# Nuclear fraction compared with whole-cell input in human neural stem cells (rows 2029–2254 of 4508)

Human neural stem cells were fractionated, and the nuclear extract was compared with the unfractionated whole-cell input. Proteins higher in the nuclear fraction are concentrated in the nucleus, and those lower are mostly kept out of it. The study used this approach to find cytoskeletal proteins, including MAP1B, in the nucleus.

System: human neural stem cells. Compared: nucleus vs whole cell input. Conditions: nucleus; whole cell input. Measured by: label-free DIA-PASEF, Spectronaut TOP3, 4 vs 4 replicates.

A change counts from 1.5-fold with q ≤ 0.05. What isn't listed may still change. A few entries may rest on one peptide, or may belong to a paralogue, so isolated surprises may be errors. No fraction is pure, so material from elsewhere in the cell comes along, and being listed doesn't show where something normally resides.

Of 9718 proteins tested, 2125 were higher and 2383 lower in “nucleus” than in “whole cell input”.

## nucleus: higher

| gene | fold change | same direction in |
| --- | --- | --- |
| WDR33 | 2.6x | 4/4 |
| DHX33 | 2.6x | 4/4 |
| MYADM | 2.6x | 4/4 |
| ESRRG | 2.6x | 4/4 |
| SKIL | 2.6x | 4/4 |
| DDX23 | 2.6x | 4/4 |
| RGS20 | 2.6x | 2/2 |
| CENPK | 2.6x | 4/4 |
| PLEKHG3 | 2.6x | 4/4 |
| TRAF4 | 2.6x | 4/4 |
| ZNF185 | 2.6x | 4/4 |
| TLE2 | 2.6x | 4/4 |
| BUD13 | 2.6x | 4/4 |
| PRCC | 2.6x | 4/4 |
| TAF4 | 2.6x | 4/4 |
| CEP89 | 2.6x | 3/3 |
| SRFBP1 | 2.6x | 4/4 |
| SFMBT1 | 2.6x | 4/4 |
| PWWP3A | 2.6x | 4/4 |
| ZNF609 | 2.5x | 4/4 |
| HMGB1 | 2.5x | 4/4 |
| MAP1B | 2.5x | 4/4 |
| ZNF281 | 2.5x | 4/4 |
| USB1 | 2.5x | 4/4 |
| ZFP41 | 2.5x | 4/4 |
| C2orf49 | 2.5x | 4/4 |
| LIN37 | 2.5x | 4/4 |
| MCRS1 | 2.5x | 4/4 |
| TAF12 | 2.5x | 4/4 |
| PPP1R9B | 2.5x | 4/4 |
| ANAPC2 | 2.5x | 4/4 |
| CACTIN | 2.5x | 4/4 |
| ESRRA | 2.5x | 4/4 |
| RARA | 2.5x | 4/4 |
| TEDC2 | 2.5x | 4/4 |
| SFSWAP | 2.5x | 4/4 |
| INTS10 | 2.5x | 4/4 |
| ACTR5 | 2.5x | 4/4 |
| TMOD3 | 2.5x | 4/4 |
| ADAT1 | 2.5x | 4/4 |
| FBXO46 | 2.5x | 4/4 |
| MSH3 | 2.5x | 4/4 |
| GPATCH11 | 2.5x | 4/4 |
| INTS13 | 2.5x | 4/4 |
| CUL9 | 2.5x | 4/4 |
| FUBP1 | 2.5x | 4/4 |
| HNRNPU | 2.5x | 4/4 |
| NOC3L | 2.5x | 4/4 |
| TRERF1 | 2.5x | 4/4 |
| CDC16 | 2.5x | 4/4 |
| SOX3 | 2.5x | 4/4 |
| POU3F1 | 2.5x | 4/4 |
| CSTF3 | 2.5x | 4/4 |
| FGFBP3 | 2.5x | 4/4 |
| FAM193A | 2.5x | 4/4 |
| SKIDA1 | 2.5x | 4/4 |
| ZNF618 | 2.5x | 4/4 |
| CSNK1D | 2.5x | 4/4 |
| DDX50 | 2.5x | 4/4 |
| PDS5A | 2.5x | 4/4 |
| SRSF3 | 2.5x | 4/4 |
| THYN1 | 2.5x | 4/4 |
| SOX5 | 2.5x | 4/4 |
| VRTN | 2.5x | 4/4 |
| ACTR8 | 2.5x | 4/4 |
| NLE1 | 2.5x | 4/4 |
| KIAA1958 | 2.5x | 4/4 |
| CORO1B | 2.5x | 4/4 |
| ZNF697 | 2.5x | 4/4 |
| NOP10 | 2.5x | 4/4 |
| FAM184B | 2.5x | 4/4 |
| API5 | 2.5x | 4/4 |
| GPS2 | 2.5x | 4/4 |
| DCLRE1B | 2.5x | 4/4 |
| RLIM | 2.5x | 4/4 |
| PSRC1 | 2.5x | 4/4 |
| SLC45A4 | 2.5x | 4/4 |
| HINFP | 2.5x | 4/4 |
| USP42 | 2.5x | 4/4 |
| RPA1 | 2.5x | 4/4 |
| LAMB1 | 2.5x | 4/4 |
| TOPBP1 | 2.4x | 4/4 |
| BAHCC1 | 2.4x | 4/4 |
| SIMC1 | 2.4x | 4/4 |
| USF1 | 2.4x | 4/4 |
| PRKG1 | 2.4x | 3/3 |
| MLLT6 | 2.4x | 4/4 |
| BTBD17 | 2.4x | 4/4 |
| TASOR | 2.4x | 4/4 |
| SRY | 2.4x | 4/4 |
| SP8 | 2.4x | 4/4 |
| ILDR2 | 2.4x | 4/4 |
| GTPBP4 | 2.4x | 4/4 |
| CHPF | 2.4x | 2/2 |
| CORO1A | 2.4x | 4/4 |
| HNRNPK | 2.4x | 4/4 |
| EPOP | 2.4x | 4/4 |
| DSN1 | 2.4x | 4/4 |
| INTS6 | 2.4x | 4/4 |
| AKAP17A | 2.4x | 4/4 |
| TOX4 | 2.4x | 4/4 |
| USP3 | 2.4x | 4/4 |
| NAIF1 | 2.4x | 4/4 |
| CENPT | 2.4x | 4/4 |
| BCLAF1 | 2.4x | 4/4 |
| TAF5 | 2.4x | 4/4 |
| SH3BGRL2 | 2.4x | 4/4 |
| NSD1 | 2.4x | 4/4 |
| TAGLN3 | 2.4x | 4/4 |
| YEATS2 | 2.4x | 4/4 |
| ZNF3 | 2.4x | 4/4 |
| RNF168 | 2.4x | 4/4 |
| MAP1S | 2.4x | 4/4 |

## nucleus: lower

| symbol | fold change | same direction in |
| --- | --- | --- |
| CRBN | 2.5x | 4/4 |
| TRNT1 | 2.5x | 4/4 |
| IFT25 | 2.5x | 4/4 |
| PAFAH1B2 | 2.5x | 4/4 |
| EHD1 | 2.5x | 4/4 |
| DIP2A | 2.5x | 4/4 |
| OPLAH | 2.5x | 2/2 |
| ARHGAP17 | 2.5x | 4/4 |
| VCP | 2.5x | 4/4 |
| DUSP23 | 2.5x | 4/4 |
| TUBB6 | 2.5x | 4/4 |
| CTDP1 | 2.5x | 4/4 |
| VAV2 | 2.5x | 4/4 |
| IFT27 | 2.5x | 4/4 |
| LASP1 | 2.5x | 4/4 |
| HECTD3 | 2.5x | 4/4 |
| TUSC2 | 2.5x | 4/4 |
| RNF123 | 2.5x | 4/4 |
| ATE1 | 2.5x | 4/4 |
| RCN1 | 2.5x | 4/4 |
| ALAD | 2.5x | 4/4 |
| ADI1 | 2.5x | 4/4 |
| TRABD | 2.5x | 4/4 |
| FIG4 | 2.5x | 4/4 |
| COMMD1 | 2.5x | 4/4 |
| GLTP | 2.5x | 4/4 |
| FANCD2 | 2.5x | 4/4 |
| WDR77 | 2.5x | 4/4 |
| MRPS17 | 2.5x | 4/4 |
| MVK | 2.5x | 4/4 |
| PUS3 | 2.5x | 3/3 |
| IQGAP1 | 2.5x | 4/4 |
| FBXL7 | 2.5x | 4/4 |
| RPAP1 | 2.5x | 4/4 |
| CA3 | 2.5x | 3/3 |
| CCDC93 | 2.5x | 4/4 |
| SEPTIN9 | 2.5x | 4/4 |
| TAGLN2 | 2.5x | 4/4 |
| LAMA4 | 2.5x | 4/4 |
| STK11IP | 2.5x | 4/4 |
| HUS1 | 2.5x | 4/4 |
| RELCH | 2.5x | 4/4 |
| USP13 | 2.5x | 4/4 |
| MDP1 | 2.5x | 4/4 |
| BROX | 2.5x | 4/4 |
| HEXB | 2.5x | 4/4 |
| MIPEP | 2.5x | 4/4 |
| AIP | 2.5x | 4/4 |
| CPNE3 | 2.5x | 4/4 |
| DUSP12 | 2.5x | 4/4 |
| NAPRT | 2.5x | 4/4 |
| MOB3A | 2.5x | 4/4 |
| NOCT | 2.5x | 2/2 |
| IPO7 | 2.5x | 4/4 |
| ACOX3 | 2.5x | 4/4 |
| FNTB | 2.5x | 4/4 |
| CARS1 | 2.5x | 4/4 |
| ACOT9 | 2.5x | 4/4 |
| NUCB1 | 2.5x | 4/4 |
| RPS2 | 2.5x | 4/4 |
| GSTK1 | 2.4x | 4/4 |
| CBLB | 2.4x | 4/4 |
| RARS1 | 2.4x | 4/4 |
| AKAP13 | 2.4x | 4/4 |
| TMEM69 | 2.4x | 3/3 |
| TBC1D15 | 2.4x | 4/4 |
| GUK1 | 2.4x | 4/4 |
| PPP1R14B | 2.4x | 4/4 |
| NAXD | 2.4x | 4/4 |
| PASK | 2.4x | 4/4 |
| GPT2 | 2.4x | 4/4 |
| MKLN1 | 2.4x | 4/4 |
| PSMB3 | 2.4x | 4/4 |
| EIF3H | 2.4x | 4/4 |
| MRPL3 | 2.4x | 4/4 |
| GYG2 | 2.4x | 4/4 |
| GSPT1 | 2.4x | 4/4 |
| KARS1 | 2.4x | 4/4 |
| PTGR3 | 2.4x | 3/3 |
| RASA1 | 2.4x | 4/4 |
| UBE2V1 | 2.4x | 4/4 |
| HSPA13 | 2.4x | 4/4 |
| EPHX2 | 2.4x | 4/4 |
| PRDX6 | 2.4x | 4/4 |
| PRXL2B | 2.4x | 4/4 |
| LARS1 | 2.4x | 4/4 |
| RAD9A | 2.4x | 4/4 |
| PIR | 2.4x | 4/4 |
| CNN2 | 2.4x | 4/4 |
| EXOC4 | 2.4x | 4/4 |
| OLA1 | 2.4x | 4/4 |
| GLRX5 | 2.4x | 4/4 |
| HSP90AB4P | 2.4x | 4/4 |
| PDPR | 2.4x | 4/4 |
| GRPEL1 | 2.4x | 4/4 |
| NAGK | 2.4x | 4/4 |
| TEPSIN | 2.4x | 3/3 |
| PPP2R5D | 2.4x | 4/4 |
| TBRG4 | 2.4x | 4/4 |
| ATL2 | 2.4x | 4/4 |
| SNX7 | 2.4x | 4/4 |
| RNF181 | 2.4x | 4/4 |
| BTF3L4 | 2.4x | 4/4 |
| CDC37L1 | 2.4x | 2/2 |
| CLNS1A | 2.4x | 4/4 |
| NFU1 | 2.4x | 4/4 |
| COG1 | 2.4x | 4/4 |
| CAPN1 | 2.4x | 4/4 |
| WDR26 | 2.4x | 4/4 |
| PREPL | 2.4x | 4/4 |
| AHCYL2 | 2.4x | 4/4 |
| AP1S2 | 2.4x | 4/4 |
| GSTZ1 | 2.4x | 4/4 |